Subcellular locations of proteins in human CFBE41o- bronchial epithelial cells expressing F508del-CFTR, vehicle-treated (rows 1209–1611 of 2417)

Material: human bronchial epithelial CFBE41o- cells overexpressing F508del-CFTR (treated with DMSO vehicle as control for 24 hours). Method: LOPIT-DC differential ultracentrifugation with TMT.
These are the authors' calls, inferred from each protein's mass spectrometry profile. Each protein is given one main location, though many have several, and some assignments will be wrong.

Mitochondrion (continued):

* SUCLA2
* SUCLG2
* TBRG4
* TFAM
* TFB2M
* TIMM13
* TIMM44
* TIMM50
* TIMM9
* TOMM40
* TOMM70
* TRAP1
* TRMT10C
* TSFM
* TUFM
* UQCRC1
* UQCRC2
* UQCRFS1
* YME1L1

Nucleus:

| gene | note |
| --- | --- |
| A0A1W2PRB8 |  |
| AAK1 | annotated in UniProt as cell membrane and membrane |
| AATF |  |
| ABCE1 | annotated in UniProt as cytoplasm and mitochondrion |
| ABI1 |  |
| ABI2 |  |
| ABL1 |  |
| ACIN1 |  |
| ACLY | annotated in UniProt as cytoplasm and cytosol |
| ACTR2 |  |
| ACTR3 |  |
| ADAR |  |
| ADD1 |  |
| ADD2 | annotated in UniProt as cytoplasm and cytoskeleton |
| ADD3 | annotated in UniProt as cytoplasm and cytoskeleton |
| ADSL |  |
| AFG2B |  |
| AGAP1 |  |
| AGAP3 | annotated in UniProt as cytoplasm |
| AKAP17A |  |
| AKAP8 |  |
| AKAP9 | annotated in UniProt as Golgi and cytoplasm |
| ALKBH5 |  |
| ALYREF |  |
| AMOTL2 | annotated in UniProt as recycling endosome and cytoplasm |
| ANAPC5 |  |
| ANAPC7 |  |
| ANKZF1 | annotated in UniProt as cytoplasm |
| APEX1 |  |
| API5 |  |
| APOBEC3B |  |
| APTX |  |
| AQR |  |
| ARFGEF1 |  |
| ARHGAP10 | annotated in UniProt as cytoplasm and perinuclear region |
| ARHGAP17 | annotated in UniProt as membrane and cytoplasm |
| ARHGAP21 | annotated in UniProt as Golgi and cell junction |
| ARHGAP32 | annotated in UniProt as postsynaptic density and cell projection |
| ARHGAP35 |  |
| ARHGAP5 | annotated in UniProt as cytoplasm and cell membrane |
| ARHGEF16 | annotated in UniProt as cytoplasm |
| ARHGEF17 |  |
| ARHGEF18 |  |
| ARHGEF28 | annotated in UniProt as cytoplasm and cell membrane |
| ARHGEF5 |  |
| ARHGEF7 | annotated in UniProt as cell junction and focal adhesion |
| ARPC1A |  |
| ARPC1B |  |
| ARPC2 |  |
| ARPC3 |  |
| ARPC4 |  |
| ARPC5 |  |
| ARPC5L | annotated in UniProt as cytoplasm and cytoskeleton |
| ASAP1 | annotated in UniProt as cytoplasm and membrane |
| ASAP2 | annotated in UniProt as cytoplasm and Golgi |
| ATF7IP |  |
| AURKA | annotated in UniProt as cytoplasm and cytoskeleton |
| AURKB |  |
| AVEN | annotated in UniProt as endomembrane system |
| BCAS2 |  |
| BECN1 |  |
| BIN1 |  |
| BMP2K |  |
| BMS1 |  |
| BOP1 |  |
| BRIX1 |  |
| BUD13 |  |
| BUD23 |  |
| BUD31 |  |
| C17orf75 | annotated in UniProt as Golgi and cytoplasmic vesicle |
| C8orf33 |  |
| CAAP1 |  |
| CACTIN |  |
| CAMSAP1 | annotated in UniProt as cytoplasm and cytoskeleton |
| CAMSAP3 | annotated in UniProt as cytoplasm and cytoskeleton |
| CARMIL1 | annotated in UniProt as cytoplasm and cytoskeleton |
| CBL | annotated in UniProt as cytoplasm and cell membrane |
| CBX6 |  |
| CC2D1A |  |
| CCAR1 | annotated in UniProt as cytoplasm and perinuclear region |
| CCDC12 |  |
| CCDC137 |  |
| CCDC85C | annotated in UniProt as cell junction and tight junction |
| CCDC86 |  |
| CCDC9 |  |
| CCNA2 |  |
| CCNB1 |  |
| CCNK |  |
| CCNT1 |  |
| CCP110 | annotated in UniProt as cytoplasm and cytoskeleton |
| CCT4 | annotated in UniProt as cytoplasm and melanosome |
| CD2AP | annotated in UniProt as cytoplasm and cytoskeleton |
| CD2BP2 |  |
| CDC20 |  |
| CDC40 |  |
| CDC42BPA | annotated in UniProt as cytoplasm and cell projection |
| CDC42BPB | annotated in UniProt as cytoplasm and cell membrane |
| CDC42BPG | annotated in UniProt as cytoplasm |
| CDC5L |  |
| CDK1 |  |
| CDK12 |  |
| CDK13 |  |
| CDK2 |  |
| CDK5RAP2 | annotated in UniProt as cytoplasm and cytoskeleton |
| CDK7 |  |
| CDKN2AIP |  |
| CDKN2AIPNL |  |
| CDV3 | annotated in UniProt as cytoplasm |
| CEBPZ |  |
| CENPU |  |
| CEP170 | annotated in UniProt as cytoplasm and cytoskeleton |
| CEP170B | annotated in UniProt as cytoplasm and cytoskeleton |
| CEP192 | annotated in UniProt as cytoplasm and cytoskeleton |
| CEP350 |  |
| CEP41 | annotated in UniProt as cytoplasm and cytoskeleton |
| CEP43 | annotated in UniProt as cytoplasm and cytoskeleton |
| CEP44 | annotated in UniProt as cytoplasm and cytoskeleton |
| CEP85 |  |
| CETN3 |  |
| CFAP20 |  |
| CFAP97 |  |
| CHERP | annotated in UniProt as cytoplasm and perinuclear region |
| CHTF18 |  |
| CIT | annotated in UniProt as cytoplasm |
| CKAP2L | annotated in UniProt as cytoplasm and cytoskeleton |
| CKS1B |  |
| CLASP1 |  |
| CLASP2 |  |
| CMSS1 |  |
| CMTR1 |  |
| COIL |  |
| CPSF1 |  |
| CPSF2 |  |
| CPSF6 |  |
| CPSF7 |  |
| CREBBP |  |
| CRNKL1 |  |
| CRYBG1 |  |
| CSNK1A1 |  |
| CSNK1D |  |
| CSTF1 |  |
| CSTF2 |  |
| CSTF3 |  |
| CTIF | annotated in UniProt as cytoplasm and perinuclear region |
| CTTNBP2NL | annotated in UniProt as cell projection and lamellipodium |
| CUL1 |  |
| CUL3 |  |
| CWF19L1 |  |
| CWF19L2 |  |
| CYFIP1 | annotated in UniProt as cytoplasm and perinuclear region |
| DBR1 |  |
| DCAF13 |  |
| DCUN1D5 |  |
| DDX10 |  |
| DDX11L8 |  |
| DDX18 |  |
| DDX19A |  |
| DDX21 |  |
| DDX23 |  |
| DDX24 |  |
| DDX27 |  |
| DDX39A |  |
| DDX39B |  |
| DDX46 |  |
| DDX47 |  |
| DDX49 |  |
| DDX5 |  |
| DDX50 |  |
| DDX51 |  |
| DDX54 |  |
| DDX55 |  |
| DDX56 |  |
| DDX59 |  |
| DDX60 | annotated in UniProt as cytoplasm |
| DENND2B | annotated in UniProt as cytoplasm and cell cortex |
| DENR | annotated in UniProt as cytoplasm |
| DHX16 |  |
| DHX34 |  |
| DHX35 |  |
| DHX37 |  |
| DHX8 |  |
| DHX9 |  |
| DIMT1 |  |
| DIP2B | annotated in UniProt as cell projection and dendrite |
| DIS3 |  |
| DKC1 |  |
| DLG5 | annotated in UniProt as cell junction and cell membrane |
| DNAJC8 |  |
| DNM1 | annotated in UniProt as cell membrane and membrane |
| DNM2 | annotated in UniProt as cytoplasm and cytoskeleton |
| DNMBP | annotated in UniProt as cytoplasm and Golgi |
| DNTTIP2 |  |
| DOCK5 | annotated in UniProt as cytoplasm and cell membrane |
| DPCD |  |
| DSCC1 |  |
| DSN1 |  |
| DST |  |
| DUSP11 |  |
| DVL3 | annotated in UniProt as cytoplasm |
| EBNA1BP2 |  |
| EEF1B2 |  |
| EEF1D |  |
| EEF1G |  |
| EEFSEC |  |
| EFTUD2 |  |
| EIF2AK4 | annotated in UniProt as cytoplasm |
| EIF2S1 | annotated in UniProt as cytoplasm and stress granule |
| EIF2S2 | annotated in UniProt as cytoplasm and cytosol |
| EIF2S3 | annotated in UniProt as cytoplasm and cytosol |
| EIF3B | annotated in UniProt as cytoplasm and stress granule |
| EIF3K |  |
| EIF4A3 |  |
| EIF5 | annotated in UniProt as cytoplasm |
| EIF5B | annotated in UniProt as cytoplasm |
| ELMO2 |  |
| ELMO3 |  |
| EMG1 |  |
| EML3 |  |
| EPG5 | annotated in UniProt as cytoplasm and perinuclear region |
| ERC1 |  |
| ERCC2 |  |
| ERCC3 |  |
| ERCC6 |  |
| ERI1 |  |
| ESF1 |  |
| EVPL | annotated in UniProt as cell junction and desmosome |
| EXO1 |  |
| EXOSC1 |  |
| EXOSC10 |  |
| EXOSC2 |  |
| EXOSC3 |  |
| EXOSC5 |  |
| EXOSC8 |  |
| EXOSC9 |  |
| FAM111A |  |
| FAM111B |  |
| FAM120B |  |
| FAM83B | annotated in UniProt as cytoplasm and membrane |
| FAM91A1 | annotated in UniProt as Golgi and cytoplasmic vesicle |
| FAM98B |  |
| FANCI |  |
| FBL |  |
| FBXL18 |  |
| FEN1 |  |
| FIP1L1 |  |
| FLII |  |
| FNBP1 | annotated in UniProt as cytoplasm and cytoskeleton |
| FNBP1L | annotated in UniProt as cytoplasm and cytoskeleton |
| FNBP4 |  |
| FOCAD | annotated in UniProt as cell junction and focal adhesion |
| FSD1 |  |
| FTSJ3 |  |
| FUS |  |
| GAPDH |  |
| GEMIN6 |  |
| GIT1 |  |
| GIT2 |  |
| GMIP |  |
| GNL2 |  |
| GNL3 |  |
| GPATCH4 |  |
| GPATCH8 |  |
| GPKOW |  |
| GRB7 | annotated in UniProt as cytoplasm and cell junction |
| GRWD1 |  |
| GSE1 |  |
| GSK3A |  |
| GSK3B |  |
| GTF2E1 |  |
| GTF2H1 |  |
| GTF2H2 |  |
| GTF2H4 |  |
| GTPBP1 | annotated in UniProt as cytoplasm |
| GTPBP2 |  |
| GTPBP4 |  |
| HAUS3 | annotated in UniProt as cytoplasm and cytoskeleton |
| HAUS4 | annotated in UniProt as cytoplasm and cytoskeleton |
| HAUS5 | annotated in UniProt as cytoplasm and cytoskeleton |
| HAUS6 |  |
| HAUS8 | annotated in UniProt as cytoplasm and cytoskeleton |
| HDAC3 |  |
| HEATR1 |  |
| HECTD4 | annotated in UniProt as membrane |
| HELLS |  |
| HEXIM1 |  |
| HNRNPA0 |  |
| HNRNPA1 |  |
| HNRNPA2B1 |  |
| HNRNPA3 |  |
| HNRNPAB |  |
| HNRNPD |  |
| HNRNPDL |  |
| HNRNPH1 |  |
| HNRNPH2 |  |
| HNRNPH3 |  |
| HNRNPK |  |
| HNRNPL |  |
| HNRNPR |  |
| HNRNPU |  |
| HNRNPUL1 |  |
| HNRNPUL2 |  |
| HOMER3 | annotated in UniProt as cytoplasm and postsynaptic density |
| HPF1 |  |
| HPS3 | annotated in UniProt as cytoplasm and cytosol |
| HPS6 | annotated in UniProt as microsome membrane and cytoplasm |
| HTATSF1 |  |
| IFT122 | annotated in UniProt as cell projection and cilium |
| IFT172 | annotated in UniProt as cell projection and cilium |
| IFT46 | annotated in UniProt as cytoplasm and cytoskeleton |
| IFT56 | annotated in UniProt as cell projection and cilium |
| IFT70A | annotated in UniProt as cell projection and cilium |
| IFT74 | annotated in UniProt as cell projection and cilium |
| IFT81 | annotated in UniProt as cell projection and cilium |
| IGHMBP2 |  |
| IK |  |
| ILF2 |  |
| ILF3 |  |
| ILKAP | annotated in UniProt as cytoplasm |
| INPPL1 |  |
| INTS1 |  |
| INTS3 |  |
| INTS5 |  |
| IRAK1 |  |
| IRF2BP1 |  |
| IRF2BP2 |  |
| IRF2BPL |  |
| IRS2 | annotated in UniProt as cytoplasm and cytosol |
| ISY1 |  |
| KATNA1 | annotated in UniProt as cytoplasm and midbody |
| KATNB1 | annotated in UniProt as cytoplasm and cytoskeleton |
| KCTD3 | annotated in UniProt as cell membrane |
| KHDRBS1 |  |
| KHNYN |  |
| KIF14 |  |
| KIF1B | annotated in UniProt as cytoplasm and cytoskeleton |
| KIF1C | annotated in UniProt as cytoplasm and cytoskeleton |
| KIF20A | annotated in UniProt as Golgi and cytoplasm |
| KIF2A | annotated in UniProt as cytoplasm and cytoskeleton |
| KIF2C |  |
| KIF7 | annotated in UniProt as cell projection and cilium |
| KIFC3 |  |
| KIN |  |
| KLC2 | annotated in UniProt as cytoplasm and cytoskeleton |
| KLHL7 |  |
| KNSTRN |  |
| KRI1 |  |
| KRR1 |  |
| LANCL1 |  |
| LANCL2 |  |
| LAS1L |  |
| LENG8 |  |
| LIG4 |  |
| LLPH |  |
| LRCH1 | annotated in UniProt as cytoplasm |
| LSM1 | annotated in UniProt as cytoplasm and p-body |
| LSM2 |  |
| LSM3 |  |
| LSM4 |  |
| LSM6 |  |
| LSM8 |  |
| LTN1 | annotated in UniProt as cytoplasm and cytosol |
| LUC7L |  |
| LUC7L2 |  |
| LUC7L3 |  |
| LYAR |  |
| LZTS2 | annotated in UniProt as cytoplasm and cytoskeleton |
| MACF1 |  |
| MAGOH |  |
| MAP1B | annotated in UniProt as cytoplasm and cytoskeleton |
| MAP3K7 | annotated in UniProt as cytoplasm and cell membrane |
| MAP4K4 |  |
| MAP4K5 | annotated in UniProt as cytoplasm |
| MAP7 | annotated in UniProt as cytoplasm and perinuclear region |
| MAP7D1 | annotated in UniProt as cytoplasm and cytoskeleton |
| MAP9 | annotated in UniProt as cytoplasm and cytoskeleton |
| MAPK1 |  |
| MAPK13 |  |
| MARK2 | annotated in UniProt as cell membrane and cytoplasm |
| MARK3 |  |
| MCTS1 | annotated in UniProt as cytoplasm |
| MDN1 |  |
| MED10 |  |
| MED20 |  |
| MED27 |  |